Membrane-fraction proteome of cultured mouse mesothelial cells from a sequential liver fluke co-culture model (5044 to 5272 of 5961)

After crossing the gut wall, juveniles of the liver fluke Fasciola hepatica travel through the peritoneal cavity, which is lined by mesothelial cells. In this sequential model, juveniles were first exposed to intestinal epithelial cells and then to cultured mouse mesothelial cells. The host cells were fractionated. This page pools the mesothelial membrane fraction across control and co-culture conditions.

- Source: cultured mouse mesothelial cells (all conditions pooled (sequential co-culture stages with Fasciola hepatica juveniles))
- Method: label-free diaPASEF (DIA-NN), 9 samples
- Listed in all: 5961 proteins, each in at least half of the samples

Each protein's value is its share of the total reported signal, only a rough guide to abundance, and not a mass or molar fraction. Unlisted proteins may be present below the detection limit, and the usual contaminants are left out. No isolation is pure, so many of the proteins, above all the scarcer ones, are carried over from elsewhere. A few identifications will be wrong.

rank	gene_name	description	abundance (ppm)	annotated_in
5044	Mrm1	rRNA methyltransferase 1, mitochondrial	12	mitochondrion
5045	Chtf18	Chromosome transmission fidelity protein 18 homolog	12	nucleus
5046	Ppp4r1	Serine/threonine-protein phosphatase 4 regulatory subunit 1	12	
5047	Stk35	Serine/threonine-protein kinase 35	12	nucleus and nucleolus
5048	Ccdc85b	Coiled-coil domain-containing protein 85B	12	nucleus and cytoplasm
5049	Epg5	Ectopic P granules protein 5 homolog	12	cytoplasm and perinuclear region
5050	Snx13	Sorting nexin-13	11	early endosome membrane
5051	Pusl1	tRNA pseudouridine synthase-like 1	11	
5052	Slc20a2	Sodium-dependent phosphate transporter 2	11	cell membrane and apical cell membrane
5053	Mettl17	Ribosome assembly protein METTL17, mitochondrial	11	mitochondrion
5054	Gsdma	Gasdermin-A	11	cytoplasm and perinuclear region
5055	Atp5f1a	ATP synthase F(1) complex subunit alpha, mitochondrial	11	mitochondrion and cell membrane
5056	Gtf3c2	General transcription factor 3C polypeptide 2	11	nucleus
5057	Fbxo38	F-box only protein 38	11	cytoplasm and cytosol
5058	Mri1	Methylthioribose-1-phosphate isomerase	11	cytoplasm and nucleus
5059	Nme7	Nucleoside diphosphate kinase homolog 7	11	cytoplasm and cytoskeleton
5060	Vps53	Vacuolar protein sorting-associated protein 53 homolog	11	Golgi and endosome membrane
5061	Pxylp1	2-phosphoxylose phosphatase 1	11	Golgi
5062	Apbb1	Amyloid beta precursor protein binding family B member 1	11	cell membrane and cytoplasm
5063	Mon1a	Vacuolar fusion protein MON1 homolog A	11	
5064	Gtf2e1	General transcription factor IIE subunit 1	11	nucleus
5065	Slc30a4	Probable proton-coupled zinc antiporter SLC30A4	11	endosome membrane and late endosome membrane
5066	Rictor	Rapamycin-insensitive companion of mTOR	11	cell membrane and endoplasmic reticulum
5067	Slc7a11	Cystine/glutamate transporter	11	cell membrane and cell projection
5068	Dapk3	Death-associated protein kinase 3	11	nucleus and pml body
5069	Atg4b	Cysteine protease ATG4B	11	cytoplasm and cytosol
5070	Angel1	Protein angel homolog 1	11	
5071	Znf219	Zinc finger protein 219	11	nucleus
5072	Dnmbp	Dynamin-binding protein	11	cytoplasm and Golgi
5073	E2f4	Transcription factor E2F4	11	nucleus
5074	Nudt4	Diphosphoinositol polyphosphate phosphohydrolase 2	11	cytoplasm
5075	Golga1	Golgin subfamily A member 1	11	Golgi and cytoplasmic vesicle
5076	Lysmd2	LysM and putative peptidoglycan-binding domain-containing protein 2	11	
5077	Brwd1	Bromodomain and WD repeat-containing protein 1	11	cytoplasm and nucleus
5078	Upf3b	UPF3 regulator of nonsense transcripts homolog B (yeast)	11	
5079	Gamt	Guanidinoacetate N-methyltransferase	11	cell projection and microvillus
5080	Nsmce1	Non-structural maintenance of chromosomes element 1 homolog	11	nucleus and chromosome
5081	Arhgef18	Rho guanine nucleotide exchange factor 18	11	cytoplasm and cytoskeleton
5082	Dis3l2	DIS3-like exonuclease 2	11	cytoplasm and p-body
5083	Slc66a2	Solute carrier family 66 member 2	11	membrane
5084	Sufu	Suppressor of fused homolog	11	cytoplasm and nucleus
5085	Meaf6	Chromatin modification-related protein MEAF6	11	nucleus and nucleolus
5086	Lrrc58	Leucine-rich repeat-containing protein 58	11	
5087	Tnrc6b	Trinucleotide repeat-containing gene 6B protein	11	cytoplasm and p-body
5088	Ublcp1	Ubiquitin-like domain-containing CTD phosphatase 1	11	nucleus
5089	C2cd2l	Phospholipid transfer protein C2CD2L	11	endoplasmic reticulum and cell membrane
5090	Ddhd1	Phospholipase DDHD1	11	cytoplasm
5091	Dcaf5	DDB1- and CUL4-associated factor 5	11	
5092	Ptar1	Protein prenyltransferase alpha subunit repeat containing 1	11	
5093	Papolg	Poly(A) polymerase gamma	11	nucleus
5094	Rapgef1	CRK SH3-binding GNRP	11	
5095	Aar2	Protein AAR2 homolog	11	
5096	Psme3ip1	PSME3-interacting protein	11	nucleus
5097	Rock1	Rho-associated protein kinase 1	11	cytoplasm and cytoskeleton
5098	Bcl2	Apoptosis regulator Bcl-2	11	mitochondrion and nucleus
5099	Bag5	BAG family molecular chaperone regulator 5	11	
5100	Pop5	Ribonuclease P/MRP protein subunit POP5	11	nucleus and nucleolus
5101	Gramd1b	Protein Aster-B	11	endoplasmic reticulum and cell membrane
5102	Ell	RNA polymerase II elongation factor ELL	11	nucleus and cajal body
5103	Ccnb1	G2/mitotic-specific cyclin-B1	11	cytoplasm and nucleus
5104	Ndufaf8	NADH dehydrogenase [ubiquinone] 1 alpha subcomplex assembly factor 8	11	mitochondrion
5105	Rab7b	Ras-related protein Rab-7b	11	late endosome and lysosome
5106	P4ha3	Prolyl 4-hydroxylase subunit alpha-3	11	endoplasmic reticulum
5107	Krit1	Krev interaction trapped protein 1	11	cytoplasm and cytoskeleton
5108	Iqcb1	IQ calmodulin-binding motif-containing protein 1	11	cytoplasm and cytoskeleton
5109	Gba2	Non-lysosomal glucosylceramidase	11	endoplasmic reticulum and Golgi
5110	Med25	Mediator of RNA polymerase II transcription subunit 25	11	nucleus
5111	Mettl14	N(6)-adenosine-methyltransferase non-catalytic subunit METTL14	11	nucleus
5112	Cracr2b	EF-hand calcium-binding domain-containing protein 4A	11	
5113	Nsrp1	Nuclear speckle splicing regulatory protein 1	11	nucleus
5114	Cdc42ep3	Cdc42 effector protein 3	11	endomembrane system and cytoplasm
5115	Brms1l	Breast cancer metastasis-suppressor 1-like protein	11	nucleus
5116	Adcy6	Adenylate cyclase type 6	11	cell membrane and cell projection
5117	Plcd1	1-phosphatidylinositol 4,5-bisphosphate phosphodiesterase delta-1	11	
5118	Nsmce4a	Non-structural maintenance of chromosomes element 4	11	
5119	Ndst1	Bifunctional heparan sulfate N-deacetylase/N-sulfotransferase 1	11	Golgi
5120	Casc3	Protein CASC3	11	cytoplasm and perinuclear region
5121	Ankrd52	Serine/threonine-protein phosphatase 6 regulatory ankyrin repeat subunit C	11	
5122	Alkbh5	RNA demethylase ALKBH5	11	nucleus
5123	Cep97	Centrosomal protein of 97 kDa	11	cytoplasm and cytoskeleton
5124	Sin3b	Paired amphipathic helix protein Sin3b	11	nucleus
5125	Pkp1	Plakophilin-1	11	nucleus and cytoplasm
5126	Mroh1	Maestro heat-like repeat-containing protein family member 1	11	lysosome
5127	Arid2	AT-rich interactive domain-containing protein 2	11	nucleus
5128	Bbx	HMG box transcription factor BBX	11	nucleus
5129	Maob	Amine oxidase [flavin-containing] B	11	mitochondrion
5130	Ric1	Guanine nucleotide exchange factor subunit RIC1	11	cytoplasm and cytosol
5131	Synrg	Synergin gamma	11	cytoplasm and cytosol
5132	Pan3	PAN2-PAN3 deadenylation complex subunit Pan3	11	cytoplasm and p-body
5133	Eefsec	Selenocysteine-specific elongation factor	11	cytoplasm and nucleus
5134	Pitpnm1	Membrane-associated phosphatidylinositol transfer protein 1	11	cytoplasm and Golgi
5135	Arap1	Arf-GAP with Rho-GAP domain, ANK repeat and PH domain-containing protein 1	11	cytoplasm and Golgi
5136	rp9	Retinitis pigmentosa 9 protein homolog	11	nucleus
5137	Zcchc17	Zinc finger CCHC domain-containing protein 17	11	nucleus and nucleolus
5138	Dtx3	Probable E3 ubiquitin-protein ligase DTX3	11	cytoplasm
5139	Dusp3	Dual specificity protein phosphatase 3	11	nucleus and cytoplasm
5140	Rpl22l1	Ribosomal protein eL22-like 1	11	
5141	Mcfd2	Multiple coagulation factor deficiency protein 2 homolog	11	endoplasmic reticulum and Golgi
5142	Ogfod1	Prolyl 3-hydroxylase OGFOD1	11	cytoplasm and nucleus
5143	Ext1	Exostosin-1	11	Golgi and endoplasmic reticulum
5144	Kank1	KN motif and ankyrin repeat domains 1	11	cytoplasm and cell cortex
5145	Tmem185b	Transmembrane protein 185B	10	membrane
5146	Antkmt	Adenine nucleotide translocase lysine N-methyltransferase	10	mitochondrion
5147	Tmem219	Insulin-like growth factor-binding protein 3 receptor	10	cell membrane
5148	Sbf2	Myotubularin-related protein 13	10	cytoplasm and perinuclear region
5149	Ikbkg	NF-kappa-B essential modulator	10	cytoplasm and nucleus
5150	Vps13b	Intermembrane lipid transfer protein VPS13B	10	recycling endosome membrane and cytoplasmic vesicle
5151	Rnf126	E3 ubiquitin-protein ligase RNF126	10	cytoplasm and nucleus
5152	Wwtr1	WW domain-containing transcription regulator protein 1	10	nucleus and cytoplasm
5153	Eloa	Elongin-A	10	nucleus
5154	Pan2	PAN2-PAN3 deadenylation complex catalytic subunit Pan2	10	cytoplasm and p-body
5155	Trappc9	Trafficking protein particle complex subunit 9	10	Golgi and endoplasmic reticulum
5156	Lancl2	LanC-like protein 2	10	nucleus and cytoplasm
5157	Yju2	Splicing factor YJU2	10	nucleus
5158	Cuedc2	CUE domain-containing protein 2	10	cytoplasm and nucleus
5159	Eif2b2	Translation initiation factor eIF2B subunit beta	10	cytoplasm and cytosol
5160	Pbrm1	Protein polybromo-1	10	nucleus
5161	Arl2bp	ADP-ribosylation factor-like protein 2-binding protein	10	cytoplasm and mitochondrion
5162	Bacc1	BPTF-associated chromatin complex component 1	10	nucleus
5163	Efs	Embryonal Fyn-associated substrate	10	
5164	Desi1	Desumoylating isopeptidase 1	10	cytoplasm and nucleus
5165	Depdc5	GATOR1 complex protein DEPDC5	10	lysosome and cytoplasm
5166	Setx	Probable helicase senataxin	10	nucleus and nucleoplasm
5167	Sec16a	Protein transport protein Sec16A	10	endoplasmic reticulum and Golgi
5168	Kifap3	Kinesin-associated protein 3	10	
5169	Entpd7	Ectonucleoside triphosphate diphosphohydrolase 7	10	cytoplasmic vesicle membrane
5170	Afg2b	ATPase family gene 2 protein homolog B	10	cytoplasm and cytoskeleton
5171	Ndfip1	NEDD4 family-interacting protein 1	10	endosome membrane and Golgi
5172	Tgfb1i1	Transforming growth factor beta-1-induced transcript 1 protein	10	cell junction and focal adhesion
5173	Rreb1	Ras-responsive element-binding protein 1	10	nucleus
5174	Hsd3b7	3 beta-hydroxysteroid dehydrogenase type 7	10	endoplasmic reticulum
5175	Rilpl1	RILP-like protein 1	10	cytoplasm and cytosol
5176	Bloc1s4	Biogenesis of lysosome-related organelles complex 1 subunit 4	10	cytoplasm
5177	Pxk	PX domain-containing protein kinase-like protein	10	cytoplasm and cell membrane
5178	Znf800	Zinc finger protein 800	10	nucleus
5179	Trim56	E3 ubiquitin-protein ligase TRIM56	10	cytoplasm
5180	Sfmbt1	Scm-like with four MBT domains protein 1	10	nucleus
5181	Pxn	Paxillin	10	cytoplasm and cytoskeleton
5182	Sh2b1	SH2B adapter protein 1	10	cytoplasm and membrane
5183	Naa12	N-terminal amino-acid N(alpha)-acetyltransferase NatA	10	
5184	Braf	Serine/threonine-protein kinase B-raf	10	nucleus and cytoplasm
5185	Map2k6	Dual specificity mitogen-activated protein kinase kinase 6	10	nucleus and cytoplasm
5186	Trim26	Tripartite motif-containing protein 26	10	cytoplasm and nucleus
5187	Ptrhd1	Putative peptidyl-tRNA hydrolase PTRHD1	10	
5188	Polb	DNA polymerase beta	10	nucleus and cytoplasm
5189	Zdhhc15	Palmitoyltransferase ZDHHC15	10	Golgi and postsynaptic density
5190	Dyrk1a	Dual specificity tyrosine-phosphorylation-regulated kinase 1A	10	nucleus
5191	Mvk	Mevalonate kinase	10	cytoplasm and peroxisome
5192	Tmem50a	Transmembrane protein 50A	9.9	membrane
5193	Q9D7E4	UPF0449 protein C19orf25 homolog	9.9	
5194	Slbp	Histone RNA hairpin-binding protein	9.9	cytoplasm and nucleus
5195	Q922M7	Ashwin	9.9	nucleus
5196	Atm	Serine-protein kinase ATM	9.9	nucleus and cytoplasmic vesicle
5197	Phpt1	14 kDa phosphohistidine phosphatase	9.9	cytoplasm
5198	Dmap1	DNA methyltransferase 1-associated protein 1	9.9	nucleus and cytoplasm
5199	Pigo	GPI ethanolamine phosphate transferase 3, catalytic subunit	9.9	endoplasmic reticulum
5200	Zcrb1	Zinc finger CCHC-type and RNA-binding motif-containing protein 1	9.9	nucleus and nucleoplasm
5201	Col16a1	Collagen alpha-1(XVI) chain	9.9	secreted and extracellular space
5202	Pias1	E3 SUMO-protein ligase PIAS1	9.9	nucleus and pml body
5203	Snx33	Sorting nexin-33	9.9	cytoplasm and cytosol
5204	B3galnt1	UDP-GalNAc:beta-1,3-N-acetylgalactosaminyltransferase 1	9.9	Golgi
5205	Ankrd28	Serine/threonine-protein phosphatase 6 regulatory ankyrin repeat subunit A	9.9	nucleus and nucleoplasm
5206	Magi1	Membrane-associated guanylate kinase, WW and PDZ domain-containing protein 1	9.9	cytoplasm and cell membrane
5207	Prkra	Interferon-inducible double-stranded RNA-dependent protein kinase activator A	9.8	cytoplasm and perinuclear region
5208	Abhd13	Protein ABHD13	9.8	membrane
5209	Tcf12	Transcription factor 12	9.8	nucleus
5210	Usp4	Ubiquitin carboxyl-terminal hydrolase 4	9.8	cytoplasm and nucleus
5211	Trmt61a	tRNA (adenine(58)-N(1))-methyltransferase catalytic subunit TRMT61A	9.8	nucleus
5212	Rtf2	Replication termination factor 2	9.8	chromosome
5213	Rmnd5a	E3 ubiquitin-protein ligase RMND5A	9.8	nucleus and nucleoplasm
5214	Tmem120a	Transmembrane protein 120A	9.8	cell membrane and nucleus
5215	Rassf1	Ras association domain-containing protein 1	9.8	cytoplasm and cytoskeleton
5216	Ccn1	CCN family member 1	9.7	secreted
5217	Ciao2a	Cytosolic iron-sulfur assembly component 2A	9.7	cytoplasm
5218	Elovl6	Very long chain fatty acid elongase 6	9.7	endoplasmic reticulum
5219	Tdp1	Tyrosyl-DNA phosphodiesterase 1	9.7	nucleus and cytoplasm
5220	Rufy2	RUN and FYVE domain-containing protein 2	9.6	nucleus
5221	Szrd1	SUZ RNA-binding domain-containing	9.6	
5222	Ccm2	Cerebral cavernous malformations protein 2 homolog	9.6	cytoplasm
5223	Mical3	[F-actin]-monooxygenase MICAL3	9.6	cytoplasm and cell cortex
5224	Gtf2h3	General transcription factor IIH subunit 3	9.6	nucleus
5225	Rabl2	Rab-like protein 2A	9.6	
5226	Ankrd50	Ankyrin repeat domain 50	9.6	
5227	Dus2	tRNA-dihydrouridine(20) synthase [NAD(P)+]-like	9.6	cytoplasm and endoplasmic reticulum
5228	Abitram	Protein Abitram	9.6	nucleus and cell projection
5229	Ciao1	Probable cytosolic iron-sulfur protein assembly protein CIAO1	9.5	cytoplasm
5230	Slc6a4	Sodium-dependent serotonin transporter	9.5	cell membrane and endomembrane system
5231	Lztfl1	Leucine zipper transcription factor-like protein 1	9.5	cytoplasm
5232	Rsbn1l	Round spermatid basic protein 1-like	9.5	
5233	Rce1	CAAX prenyl protease 2	9.5	endoplasmic reticulum
5234	Nudt16l1	Tudor-interacting repair regulator protein	9.5	nucleus
5235	Rabep1	Rab GTPase-binding effector protein 1	9.5	cytoplasm and early endosome
5236	Chek1	Serine/threonine-protein kinase Chk1	9.5	nucleus and chromosome
5237	Wsb2	WD repeat and SOCS box-containing protein 2	9.5	
5238	F8a1	40-kDa huntingtin-associated protein	9.5	cytoplasm and nucleus
5239	Gne	Bifunctional UDP-N-acetylglucosamine 2-epimerase/N-acetylmannosamine kinase	9.5	cytoplasm and cytosol
5240	Ctcf	Transcriptional repressor CTCF	9.5	nucleus and nucleoplasm
5241	Mgme1	Mitochondrial genome maintenance exonuclease 1	9.5	mitochondrion
5242	Abhd17c	Alpha/beta hydrolase domain-containing protein 17C	9.5	recycling endosome membrane and cell projection
5243	Rnf216	E3 ubiquitin-protein ligase RNF216	9.5	cytoplasm and cytoplasmic vesicle
5244	Adarb1	Double-stranded RNA-specific editase 1	9.5	nucleus and nucleolus
5245	Egln1	Egl nine homolog 1	9.5	cytoplasm and nucleus
5246	Actr1b	Beta-centractin	9.5	cytoplasm and cytoskeleton
5247	Hmbox1	Homeobox-containing protein 1	9.4	nucleus and cytoplasm
5248	Prkrip1	PRKR-interacting protein 1	9.4	nucleus and nucleolus
5249	Yipf1	Protein YIPF1	9.4	Golgi and late endosome membrane
5250	Diaph3	Protein diaphanous homolog 3	9.4	cytoplasm and nucleus
5251	Nf1	Neurofibromin	9.4	nucleus and nucleolus
5252	Exoc3l2	Exocyst complex component 3-like 2	9.4	
5253	Taf5l	TAF5-like RNA polymerase II p300/CBP-associated factor-associated factor 65 kDa subunit 5L	9.4	nucleus
5254	Rundc1	RUN domain-containing protein 1	9.4	
5255	Grk4/Grk6	G protein-coupled receptor kinase 4	9.4	cytoplasm and cell cortex
5256	Lin9	Protein lin-9 homolog	9.4	nucleus and nucleoplasm
5257	Hectd3	E3 ubiquitin-protein ligase HECTD3	9.4	cytoplasm and perinuclear region
5258	Coa8	Cytochrome c oxidase assembly factor 8	9.4	mitochondrion
5259	Ubxn6	UBX domain-containing protein 6	9.4	cytoplasm and cytosol
5260	Pomt1	Protein O-mannosyl-transferase 1	9.3	endoplasmic reticulum
5261	Wars2	Tryptophan--tRNA ligase, mitochondrial	9.3	mitochondrion
5262	Mark3	MAP/microtubule affinity-regulating kinase 3	9.3	cell membrane and cell projection
5263	Ciapin1	Anamorsin	9.3	cytoplasm and nucleus
5264	Ibtk	Inhibitor of Bruton tyrosine kinase	9.3	cytoplasm and membrane
5265	Focad	Focadhesin	9.3	cell junction and focal adhesion
5266	Ppp1r12c	Protein phosphatase 1 regulatory subunit 12C	9.3	cytoplasm and cytoskeleton
5267	Tbc1d2b	TBC1 domain family member 2B	9.3	early endosome
5268	Uimc1	BRCA1-A complex subunit RAP80	9.3	nucleus
5269	Akap13	A-kinase anchor protein 13	9.3	cytoplasm and cytosol
5270	Rasal2	RAS protein activator like 2	9.3	
5271	Dpcd	Protein DPCD	9.2	
5272	Smc5	Structural maintenance of chromosomes protein 5	9.2	nucleus and chromosome